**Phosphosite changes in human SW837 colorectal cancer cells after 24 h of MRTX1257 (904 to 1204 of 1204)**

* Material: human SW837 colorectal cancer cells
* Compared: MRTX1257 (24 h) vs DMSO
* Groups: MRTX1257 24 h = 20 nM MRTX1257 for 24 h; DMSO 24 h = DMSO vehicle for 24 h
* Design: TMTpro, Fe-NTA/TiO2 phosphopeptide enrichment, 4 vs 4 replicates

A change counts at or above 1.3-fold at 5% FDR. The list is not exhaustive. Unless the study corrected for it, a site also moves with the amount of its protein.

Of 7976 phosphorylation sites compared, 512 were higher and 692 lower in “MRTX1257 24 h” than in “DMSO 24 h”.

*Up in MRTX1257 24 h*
gene,site,accession,name,factor,consistent_replicates
ARHGEF16,S6,Q5VV41,Rho guanine nucleotide exchange factor 16,1.3x,4/4
DBI,S2,P07108,Acyl-CoA-binding protein,1.3x,4/4
NIBAN2,S638,Q96TA1,Protein Niban 2,1.3x,4/4
NOS1AP,T212,O75052,Carboxyl-terminal PDZ ligand of neuronal nitric oxide synthase protein,1.3x,4/4
C6orf132,S1011,Q5T0Z8,Uncharacterized protein C6orf132,1.3x,4/4
TP53BP1,S784,Q12888,TP53-binding protein 1,1.3x,4/4
EPS8L1,T553,Q8TE68,Epidermal growth factor receptor kinase substrate 8-like protein 1,1.3x,4/4
EPS8L1,S182,Q8TE68,Epidermal growth factor receptor kinase substrate 8-like protein 1,1.3x,4/4
BAG6,S973,P46379,Large proline-rich protein BAG6,1.3x,4/4
HMGN1,S86,P05114,Non-histone chromosomal protein HMG-14,1.3x,4/4
GSTP1,S43,P09211,Glutathione S-transferase P,1.3x,4/4
TCOF1,T173,Q13428,Treacle protein,1.3x,4/4
PML,S518,P29590,Protein PML,1.3x,4/4
ADD1,S464,P35611,Alpha-adducin,1.3x,4/4
LIN52,S28,Q52LA3,Protein lin-52 homolog,1.3x,4/4
SNX18,S202,Q96RF0,Sorting nexin-18,1.3x,4/4
EIF6,T245,P56537,Eukaryotic translation initiation factor 6,1.3x,4/4
SSBP3,S347,Q9BWW4,Single-stranded DNA-binding protein 3,1.3x,4/4
RBL2,T642,Q08999,Retinoblastoma-like protein 2,1.3x,4/4
PLCH1,T568,Q4KWH8,"1-phosphatidylinositol 4,5-bisphosphate phosphodiesterase eta-1",1.3x,4/4
TNS3,S690,Q68CZ2,Tensin-3,1.3x,4/4
MTM1,S23,Q13496,Myotubularin,1.3x,4/4
MFAP1,S118,P55081,Microfibrillar-associated protein 1,1.3x,4/4
TJP3,S346,O95049,Tight junction protein ZO-3,1.3x,4/4
FAM83B,S764,Q5T0W9,Protein FAM83B,1.3x,4/4
TJP3,S591,O95049,Tight junction protein ZO-3,1.3x,4/4
KIF26A,S1262,Q9ULI4,Kinesin-like protein KIF26A,1.3x,4/4
SRRM2,T1453,Q9UQ35,Serine/arginine repetitive matrix protein 2,1.3x,4/4
NCOR1,S992,O75376,Nuclear receptor corepressor 1,1.3x,4/4
SRRM1,S715,Q8IYB3,Serine/arginine repetitive matrix protein 1,1.3x,4/4
HNRNPF,S104,P52597,Heterogeneous nuclear ribonucleoprotein F,1.3x,4/4
SHROOM3,S1497,Q8TF72,Protein Shroom3,1.3x,4/4
TJP1,S179,Q07157,Tight junction protein 1,1.3x,4/4
AHNAK,S5782,Q09666,Neuroblast differentiation-associated protein AHNAK,1.3x,4/4
PPP1R13L,T105,Q8WUF5,RelA-associated inhibitor,1.3x,4/4
ZNF687,S1191,Q8N1G0,Zinc finger protein 687,1.3x,4/4
KLC3,S466,Q6P597,Kinesin light chain 3,1.3x,4/4
PRRC2A,T1087,P48634,Protein PRRC2A,1.3x,4/4
AKAP9,S3842,Q99996,A-kinase anchor protein 9,1.3x,4/4
PNPLA2,S404,Q96AD5,Patatin-like phospholipase domain-containing protein 2,1.3x,4/4
METTL16,S419,Q86W50,RNA N(6)-adenosine-methyltransferase METTL16,1.3x,4/4
PRPF40A,S938,O75400,Pre-mRNA-processing factor 40 homolog A,1.3x,4/4
KLC3,S167,Q6P597,Kinesin light chain 3,1.3x,4/4
NSUN2,S751,Q08J23,RNA cytosine C(5)-methyltransferase NSUN2,1.3x,4/4
SPAG9,S733,O60271,C-Jun-amino-terminal kinase-interacting protein 4,1.3x,4/4
SGTA,T303,O43765,Small glutamine-rich tetratricopeptide repeat-containing protein alpha,1.3x,4/4
ZMYND8,T481,Q9ULU4,MYND-type zinc finger-containing chromatin reader ZMYND8,1.3x,4/4
SHANK2,S473,Q9UPX8,SH3 and multiple ankyrin repeat domains protein 2,1.3x,4/4
AHNAK,S5448,Q09666,Neuroblast differentiation-associated protein AHNAK,1.3x,4/4
BOD1L1,S484,Q8NFC6,Biorientation of chromosomes in cell division protein 1-like 1,1.3x,4/4
VGLL4,S103,Q14135,Transcription cofactor vestigial-like protein 4,1.3x,4/4
EPN3,T495,Q9H201,Epsin-3,1.3x,4/4
LLGL2,S1000,Q6P1M3,LLGL scribble cell polarity complex component 2,1.3x,4/4
TP53BP1,S525,Q12888,TP53-binding protein 1,1.3x,4/4
KIAA1217,S361,Q5T5P2,Sickle tail protein homolog,1.3x,4/4
PAF1,S394,Q8N7H5,RNA polymerase II-associated factor 1 homolog,1.3x,4/4
PCMTD1,S302,Q96MG8,Protein-L-isoaspartate O-methyltransferase domain-containing protein 1,1.3x,4/4
CARMIL1,S968,Q5VZK9,F-actin-uncapping protein LRRC16A,1.3x,4/4
TNKS1BP1,S1620,Q9C0C2,182 kDa tankyrase-1-binding protein,1.3x,4/4
EPB41L1,S648,Q9H4G0,Band 4.1-like protein 1,1.3x,4/4
SH3KBP1,S587,Q96B97,SH3 domain-containing kinase-binding protein 1,1.3x,4/4

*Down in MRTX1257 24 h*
gene,site,accession,protein_name,factor,consistent_replicates
PROSER2,S43,Q86WR7,Proline and serine-rich protein 2,1.4x,4/4
CEP170B,S518,Q9Y4F5,Centrosomal protein of 170 kDa protein B,1.4x,4/4
BRCA2,S93,P51587,Breast cancer type 2 susceptibility protein,1.4x,4/4
PRR12,T1705,Q9ULL5,Proline-rich protein 12,1.4x,4/4
ATXN2L,T681,Q8WWM7,Ataxin-2-like protein,1.4x,4/4
MAP7D3,S229,Q8IWC1,MAP7 domain-containing protein 3,1.4x,4/4
PKN1,S561,Q16512,Serine/threonine-protein kinase N1,1.4x,4/4
PRKAA1,S496,Q13131,5'-AMP-activated protein kinase catalytic subunit alpha-1,1.4x,4/4
DDX10,S7,Q13206,Probable ATP-dependent RNA helicase DDX10,1.4x,4/4
NCOR2,S956,Q9Y618,Nuclear receptor corepressor 2,1.4x,4/4
POLR3C,S204,Q9BUI4,DNA-directed RNA polymerase III subunit RPC3,1.4x,4/4
TK1,S13,P04183,"Thymidine kinase, cytosolic",1.4x,4/4
FLII,S436,Q13045,Protein flightless-1 homolog,1.4x,4/4
SLC4A1AP,S28,Q9BWU0,Kanadaptin,1.4x,4/4
AP1AR,T228,Q63HQ0,AP-1 complex-associated regulatory protein,1.4x,4/4
NCOR2,S2393,Q9Y618,Nuclear receptor corepressor 2,1.4x,4/4
TCOF1,T1358,Q13428,Treacle protein,1.4x,4/4
PI4K2A,S462,Q9BTU6,Phosphatidylinositol 4-kinase type 2-alpha,1.4x,4/4
CENPC,S773,Q03188,Centromere protein C,1.4x,4/4
RPL31,S98,P62899,Large ribosomal subunit protein eL31,1.4x,4/4
RRP1B,S513,Q14684,Ribosomal RNA processing protein 1 homolog B,1.4x,4/4
REXO1,S459,Q8N1G1,RNA exonuclease 1 homolog,1.4x,4/4
DNM1L,S616,O00429,Dynamin-1-like protein,1.4x,4/4
SIPA1L1,S1270,O43166,Signal-induced proliferation-associated 1-like protein 1,1.4x,4/4
EPHA2,Y772,P29317,Ephrin type-A receptor 2,1.4x,4/4
RFC1,S518,P35251,Replication factor C subunit 1,1.4x,4/4
DDX46,S928,Q7L014,Probable ATP-dependent RNA helicase DDX46,1.4x,4/4
TBC1D4,S341,O60343,TBC1 domain family member 4,1.4x,4/4
ERF,S21,P50548,ETS domain-containing transcription factor ERF,1.4x,4/4
RSL1D1,T415,O76021,Ribosomal L1 domain-containing protein 1,1.4x,4/4
FRMD3,S416,A2A2Y4,FERM domain-containing protein 3,1.4x,4/4
DAP,S49,P51397,Death-associated protein 1,1.4x,4/4
NOLC1,T597,Q14978,Nucleolar and coiled-body phosphoprotein 1,1.4x,4/4
TBC1D5,S554,Q92609,TBC1 domain family member 5,1.4x,4/4
PAICS,S27,P22234,Bifunctional phosphoribosylaminoimidazole carboxylase/phosphoribosylaminoimidazole succinocarboxamide synthetase,1.4x,4/4
TCOF1,S381,Q13428,Treacle protein,1.4x,4/4
TNKS1BP1,S920,Q9C0C2,182 kDa tankyrase-1-binding protein,1.4x,4/4
PRRC2C,S2013,Q9Y520,Protein PRRC2C,1.4x,4/4
MKI67,S357,P46013,Proliferation marker protein Ki-67,1.4x,4/4
NIBAN2,S646,Q96TA1,Protein Niban 2,1.4x,4/4
MPZL1,S208,O95297,Myelin protein zero-like protein 1,1.4x,4/4
AHCTF1,S1541,Q8WYP5,Protein ELYS,1.4x,4/4
LAD1,S272,O00515,Ladinin-1,1.4x,4/4
SLMAP,S452,Q14BN4,Sarcolemmal membrane-associated protein,1.4x,4/4
LRRC47,S431,Q8N1G4,Leucine-rich repeat-containing protein 47,1.4x,4/4
EPHB2,S776,P29323,Ephrin type-B receptor 2,1.4x,4/4
HDLBP,S944,Q00341,Vigilin,1.4x,4/4
ESF1,S198,Q9H501,ESF1 homolog,1.4x,4/4
LRRFIP1,S565,Q32MZ4,Leucine-rich repeat flightless-interacting protein 1,1.4x,4/4
H1-2,T146,P16403,Histone H1.2,1.4x,4/4
ERCC6L,S1028,Q2NKX8,DNA excision repair protein ERCC-6-like,1.4x,4/4
DNAJC30,S137,Q96LL9,"DnaJ homolog subfamily C member 30, mitochondrial",1.4x,4/4
FOXM1,S522,Q08050,Forkhead box protein M1,1.4x,4/4
PTPRA,Y798,P18433,Receptor-type tyrosine-protein phosphatase alpha,1.4x,4/4
FLNA,S2152,P21333,Filamin-A,1.4x,4/4
GPATCH8,S1109,Q9UKJ3,G patch domain-containing protein 8,1.4x,4/4
HMGA2,S44,P52926,High mobility group protein HMGI-C,1.4x,4/4
MRTFB,S211,Q9ULH7,Myocardin-related transcription factor B,1.4x,4/4
EGFR,S1166,P00533,Epidermal growth factor receptor,1.4x,4/4
LIG3,S210,P49916,DNA ligase 3,1.4x,4/4
SVIL,S707,O95425,Supervillin,1.4x,4/4
MAP7D1,S460,Q3KQU3,MAP7 domain-containing protein 1,1.4x,4/4
CCDC86,S47,Q9H6F5,Coiled-coil domain-containing protein 86,1.4x,4/4
WDR62,S1228,O43379,WD repeat-containing protein 62,1.4x,4/4
USP47,S1353,Q96K76,Ubiquitin carboxyl-terminal hydrolase 47,1.4x,4/4
SGTB,S299,Q96EQ0,Small glutamine-rich tetratricopeptide repeat-containing protein beta,1.4x,4/4
PDCD11,S1360,Q14690,Protein RRP5 homolog,1.4x,4/4
LMNB2,S37,Q03252,Lamin-B2,1.4x,4/4
HECTD1,S358,Q9ULT8,E3 ubiquitin-protein ligase HECTD1,1.4x,4/4
NEK9,S827,Q8TD19,Serine/threonine-protein kinase Nek9,1.4x,4/4
AHCTF1,S528,Q8WYP5,Protein ELYS,1.4x,4/4
LRRFIP1,S564,Q32MZ4,Leucine-rich repeat flightless-interacting protein 1,1.4x,4/4
MAP3K5,S986,Q99683,Mitogen-activated protein kinase kinase kinase 5,1.4x,4/4
EML4,S176,Q9HC35,Echinoderm microtubule-associated protein-like 4,1.4x,4/4
SGO2,S1187,Q562F6,Shugoshin 2,1.4x,4/4
PTPN3,S489,P26045,Tyrosine-protein phosphatase non-receptor type 3,1.4x,4/4
PARG,S137,Q86W56,Poly(ADP-ribose) glycohydrolase,1.4x,4/4
IRS1,S1100,P35568,Insulin receptor substrate 1,1.4x,4/4
RBL1,S988,P28749,Retinoblastoma-like protein 1,1.4x,4/4
ADAM17,S791,P78536,Disintegrin and metalloproteinase domain-containing protein 17,1.4x,4/4
LARP1,S766,Q6PKG0,La-related protein 1,1.4x,4/4
TOP2A,S1106,P11388,DNA topoisomerase 2-alpha,1.4x,4/4
LMNA,S414,P02545,Prelamin-A/C,1.4x,4/4
LSR,S646,Q86X29,Lipolysis-stimulated lipoprotein receptor,1.4x,4/4
ANKLE2,S528,Q86XL3,Ankyrin repeat and LEM domain-containing protein 2,1.4x,4/4
PARP10,S431,Q53GL7,Protein mono-ADP-ribosyltransferase PARP10,1.4x,4/4
CTNND1,S899,O60716,Catenin delta-1,1.4x,4/4
RNF214,S154,Q8ND24,RING finger protein 214,1.4x,4/4
DBF4,S359,Q9UBU7,Protein DBF4 homolog A,1.4x,4/4
NUP98,T670,P52948,Nuclear pore complex protein Nup98-Nup96,1.4x,4/4
USP15,S229,Q9Y4E8,Ubiquitin carboxyl-terminal hydrolase 15,1.4x,4/4
TP53BP1,S1678,Q12888,TP53-binding protein 1,1.4x,4/4
RAD23B,S160,P54727,UV excision repair protein RAD23 homolog B,1.4x,4/4
CALD1,S789,Q05682,Caldesmon,1.4x,4/4
ING5,T152,Q8WYH8,Inhibitor of growth protein 5,1.4x,4/4
MKI67,T2305,P46013,Proliferation marker protein Ki-67,1.4x,4/4
BICD2,S574,Q8TD16,Protein bicaudal D homolog 2,1.4x,4/4
STMN1,S25,P16949,Stathmin,1.4x,4/4
GON4L,S2053,Q3T8J9,GON-4-like protein,1.4x,4/4
ZNF318,S1896,Q5VUA4,Zinc finger protein 318,1.4x,4/4
HNRNPK,S284,P61978,Heterogeneous nuclear ribonucleoprotein K,1.4x,4/4
NUP155,S992,O75694,Nuclear pore complex protein Nup155,1.4x,4/4
SHROOM3,S1242,Q8TF72,Protein Shroom3,1.4x,4/4
EDC3,T173,Q96F86,Enhancer of mRNA-decapping protein 3,1.4x,4/4
BUB1,S596,O43683,Mitotic checkpoint serine/threonine-protein kinase BUB1,1.4x,4/4
RBL1,T385,P28749,Retinoblastoma-like protein 1,1.4x,4/4
FAM114A1,S120,Q8IWE2,Protein NOXP20,1.4x,4/4
TRIOBP,S1796,Q9H2D6,TRIO and F-actin-binding protein,1.4x,4/4
LIG1,S51,P18858,DNA ligase 1,1.4x,4/4
PRAG1,S148,Q86YV5,Inactive tyrosine-protein kinase PRAG1,1.4x,4/4
MMACHC,S279,Q9Y4U1,Cyanocobalamin reductase / alkylcobalamin dealkylase,1.4x,4/4
MGA,S56,Q8IWI9,MAX gene-associated protein,1.4x,4/4
NUP42,S106,O15504,Nucleoporin NUP42,1.4x,4/4
PLEKHM2,S264,Q8IWE5,Pleckstrin homology domain-containing family M member 2,1.4x,4/4
ZMYM3,T826,Q14202,Zinc finger MYM-type protein 3,1.4x,4/4
MAPK1,Y187,P28482,Mitogen-activated protein kinase 1,1.4x,4/4
PPFIBP1,S636,Q86W92,Liprin-beta-1,1.4x,4/4
PNISR,S290,Q8TF01,Arginine/serine-rich protein PNISR,1.4x,4/4
TACC3,S434,Q9Y6A5,Transforming acidic coiled-coil-containing protein 3,1.3x,4/4
H2AX,S140,P16104,Histone H2AX,1.3x,4/4
PHF20,S488,Q9BVI0,PHD finger protein 20,1.3x,4/4
LARP1,T724,Q6PKG0,La-related protein 1,1.3x,4/4
ILF3,S382,Q12906,Interleukin enhancer-binding factor 3,1.3x,4/4
APIP,S87,Q96GX9,Methylthioribulose-1-phosphate dehydratase,1.3x,4/4
MAPK3,Y204,P27361,Mitogen-activated protein kinase 3,1.3x,4/4
TNKS1BP1,S691,Q9C0C2,182 kDa tankyrase-1-binding protein,1.3x,4/4
USP10,T100,Q14694,Ubiquitin carboxyl-terminal hydrolase 10,1.3x,4/4
PRPF3,S133,O43395,U4/U6 small nuclear ribonucleoprotein Prp3,1.3x,4/4
CHEK1,S286,O14757,Serine/threonine-protein kinase Chk1,1.3x,4/4
KNOP1,T310,Q1ED39,Lysine-rich nucleolar protein 1,1.3x,4/4
YBX1,S165,P67809,Y-box-binding protein 1,1.3x,4/4
TOP2A,S1374,P11388,DNA topoisomerase 2-alpha,1.3x,4/4
CAMSAP2,S599,Q08AD1,Calmodulin-regulated spectrin-associated protein 2,1.3x,4/4
LARP4,S597,Q71RC2,La-related protein 4,1.3x,4/4
RUNX1,S21,Q01196,Runt-related transcription factor 1,1.3x,4/4
BYSL,S98,Q13895,Bystin,1.3x,4/4
TDP1,S61,Q9NUW8,Tyrosyl-DNA phosphodiesterase 1,1.3x,4/4
ARFGEF2,S277,Q9Y6D5,Brefeldin A-inhibited guanine nucleotide-exchange protein 2,1.3x,4/4
RNMT,T77,O43148,mRNA cap guanine-N(7) methyltransferase,1.3x,4/4
CDC20,S41,Q12834,Cell division cycle protein 20 homolog,1.3x,4/4
EXO1,T475,Q9UQ84,Exonuclease 1,1.3x,4/4
ATXN2,S772,Q99700,Ataxin-2,1.3x,4/4
PRC1,T481,O43663,Protein regulator of cytokinesis 1,1.3x,4/4
TLN1,S425,Q9Y490,Talin-1,1.3x,4/4
ANKRD17,S2067,O75179,Ankyrin repeat domain-containing protein 17,1.3x,4/4
MKI67,T1213,P46013,Proliferation marker protein Ki-67,1.3x,4/4
TPX2,S738,Q9ULW0,Targeting protein for Xklp2,1.3x,4/4
MAGED2,S247,Q9UNF1,Melanoma-associated antigen D2,1.3x,4/4
RNF113A,S6,O15541,E3 ubiquitin-protein ligase RNF113A,1.3x,4/4
DYNC1LI1,S207,Q9Y6G9,Cytoplasmic dynein 1 light intermediate chain 1,1.3x,4/4
SPEN,T2421,Q96T58,Msx2-interacting protein,1.3x,4/4
ITPRID2,S92,P28290,Protein ITPRID2,1.3x,4/4
LARP4B,S736,Q92615,La-related protein 4B,1.3x,4/4
SRRM2,S1423,Q9UQ35,Serine/arginine repetitive matrix protein 2,1.3x,4/4
KIAA1671,S558,Q9BY89,Uncharacterized protein KIAA1671,1.3x,4/4
ATXN2L,S391,Q8WWM7,Ataxin-2-like protein,1.3x,4/4
N4BP1,S290,O75113,NEDD4-binding protein 1,1.3x,4/4
TANK,S225,Q92844,TRAF family member-associated NF-kappa-B activator,1.3x,4/4
ARHGEF12,S341,Q9NZN5,Rho guanine nucleotide exchange factor 12,1.3x,4/4
CLASP1,S594,Q7Z460,CLIP-associating protein 1,1.3x,4/4
SMARCAD1,T71,Q9H4L7,SWI/SNF-related matrix-associated actin-dependent regulator of chromatin subfamily A containing DEAD/H box 1,1.3x,4/4
TCOF1,T914,Q13428,Treacle protein,1.3x,4/4
WIPI2,S413,Q9Y4P8,WD repeat domain phosphoinositide-interacting protein 2,1.3x,4/4
NSD2,S437,O96028,Histone-lysine N-methyltransferase NSD2,1.3x,4/4
PHIP,S911,Q8WWQ0,PH-interacting protein,1.3x,4/4
TERF2,S365,Q15554,Telomeric repeat-binding factor 2,1.3x,4/4
MCMBP,S154,Q9BTE3,Mini-chromosome maintenance complex-binding protein,1.3x,4/4
FAM83H,S924,Q6ZRV2,Protein FAM83H,1.3x,4/4
YBX1,S167,P67809,Y-box-binding protein 1,1.3x,4/4
BOD1L1,S3019,Q8NFC6,Biorientation of chromosomes in cell division protein 1-like 1,1.3x,4/4
MGA,S2921,Q8IWI9,MAX gene-associated protein,1.3x,4/4
PAXX,S148,Q9BUH6,Protein PAXX,1.3x,4/4
KLC2,S610,Q9H0B6,Kinesin light chain 2,1.3x,4/4
SMARCC1,S310,Q92922,SWI/SNF complex subunit SMARCC1,1.3x,4/4
DLGAP4,T915,Q9Y2H0,Disks large-associated protein 4,1.3x,4/4
OBI1,S719,Q5W0B1,ORC ubiquitin ligase 1,1.3x,4/4
MIEF1,S59,Q9NQG6,Mitochondrial dynamics protein MIEF1,1.3x,4/4
BICD2,S582,Q8TD16,Protein bicaudal D homolog 2,1.3x,4/4
NCL,T106,P19338,Nucleolin,1.3x,4/4
ACLY,S457,P53396,ATP-citrate synthase,1.3x,4/4
ATG2A,S1327,Q2TAZ0,Autophagy-related protein 2 homolog A,1.3x,4/4
ZC3H13,S993,Q5T200,Zinc finger CCCH domain-containing protein 13,1.3x,4/4
FAM53C,S162,Q9NYF3,Protein FAM53C,1.3x,4/4
CHAMP1,S603,Q96JM3,Chromosome alignment-maintaining phosphoprotein 1,1.3x,4/4
SYNRG,S580,Q9UMZ2,Synergin gamma,1.3x,4/4
DAP,S51,P51397,Death-associated protein 1,1.3x,4/4
ABI2,S227,Q9NYB9,Abl interactor 2,1.3x,4/4
RTKN,S520,Q9BST9,Rhotekin,1.3x,4/4
CPAP,S469,Q9HC77,Centrosomal P4.1-associated protein,1.3x,4/4
CHAMP1,S297,Q96JM3,Chromosome alignment-maintaining phosphoprotein 1,1.3x,4/4
KMT2B,T712,Q9UMN6,Histone-lysine N-methyltransferase 2B,1.3x,4/4
CLIP2,S294,Q9UDT6,CAP-Gly domain-containing linker protein 2,1.3x,4/4
OSBPL8,S314,Q9BZF1,Oxysterol-binding protein-related protein 8,1.3x,4/4
TCF12,S67,Q99081,Transcription factor 12,1.3x,4/4
BRCA1,S1524,P38398,Breast cancer type 1 susceptibility protein,1.3x,4/4
AFAP1,S548,Q8N556,Actin filament-associated protein 1,1.3x,4/4
IRAK1,S131,P51617,Interleukin-1 receptor-associated kinase 1,1.3x,4/4
NAP1L4,S5,Q99733,Nucleosome assembly protein 1-like 4,1.3x,4/4
TPX2,S486,Q9ULW0,Targeting protein for Xklp2,1.3x,4/4
EEF1D,S162,P29692,Elongation factor 1-delta,1.3x,4/4
RPL18,S130,Q07020,Large ribosomal subunit protein eL18,1.3x,4/4
NOLC1,S538,Q14978,Nucleolar and coiled-body phosphoprotein 1,1.3x,4/4
MKI67,S1207,P46013,Proliferation marker protein Ki-67,1.3x,4/4
EI24,S326,O14681,Etoposide-induced protein 2.4 homolog,1.3x,4/4
CD44,S706,P16070,CD44 antigen,1.3x,4/4
PALLD,S1104,Q8WX93,Palladin,1.3x,4/4
CD2AP,S458,Q9Y5K6,CD2-associated protein,1.3x,4/4
HJURP,S448,Q8NCD3,Holliday junction recognition protein,1.3x,4/4
NHSL3,S906,Q9P206,NHS-like protein 3,1.3x,4/4
EIF5B,S164,O60841,Eukaryotic translation initiation factor 5B,1.3x,4/4
HASPIN,S147,Q8TF76,Serine/threonine-protein kinase haspin,1.3x,4/4
BCORL1,S1476,Q5H9F3,BCL-6 corepressor-like protein 1,1.3x,4/4
USP36,S742,Q9P275,Ubiquitin carboxyl-terminal hydrolase 36,1.3x,4/4
NAA30,S199,Q147X3,N-alpha-acetyltransferase 30,1.3x,4/4
MKI67,S1937,P46013,Proliferation marker protein Ki-67,1.3x,4/4
LMNB1,T20,P20700,Lamin-B1,1.3x,4/4
NUP50,S221,Q9UKX7,Nuclear pore complex protein Nup50,1.3x,4/4
SRRM2,S1621,Q9UQ35,Serine/arginine repetitive matrix protein 2,1.3x,4/4
MELK,S356,Q14680,Maternal embryonic leucine zipper kinase,1.3x,4/4
THOC2,S1393,Q8NI27,THO complex subunit 2,1.3x,4/4
SH3BP4,S246,Q9P0V3,SH3 domain-binding protein 4,1.3x,4/4
OTUD4,S893,Q01804,OTU domain-containing protein 4,1.3x,4/4
BAZ1B,S312,Q9UIG0,Tyrosine-protein kinase BAZ1B,1.3x,4/4
AHCTF1,S1533,Q8WYP5,Protein ELYS,1.3x,4/4
EIF4B,S93,P23588,Eukaryotic translation initiation factor 4B,1.3x,4/4
MON1A,S153,Q86VX9,Vacuolar fusion protein MON1 homolog A,1.3x,4/4
PTK2,S910,Q05397,Focal adhesion kinase 1,1.3x,4/4
RIOK1,S22,Q9BRS2,Serine/threonine-protein kinase RIO1,1.3x,4/4
RPP38,S226,P78345,Ribonuclease P protein subunit p38,1.3x,4/4
DBNL,T291,Q9UJU6,Drebrin-like protein,1.3x,4/4
LIMA1,S698,Q9UHB6,LIM domain and actin-binding protein 1,1.3x,4/4
PPP1R12A,S409,O14974,Protein phosphatase 1 regulatory subunit 12A,1.3x,4/4
ATP7A,S270,Q04656,Copper-transporting ATPase 1,1.3x,4/4
PBK,S59,Q96KB5,Lymphokine-activated killer T-cell-originated protein kinase,1.3x,4/4
DCAF15,S310,Q66K64,DDB1- and CUL4-associated factor 15,1.3x,4/4
MAP4,T571,P27816,Microtubule-associated protein 4,1.3x,4/4
MASTL,S598,Q96GX5,Serine/threonine-protein kinase greatwall,1.3x,4/4
PIMREG,S131,Q9BSJ6,Protein PIMREG,1.3x,4/4
NFAT5,T135,O94916,Nuclear factor of activated T-cells 5,1.3x,4/4
KIF21A,S1212,Q7Z4S6,Kinesin-like protein KIF21A,1.3x,4/4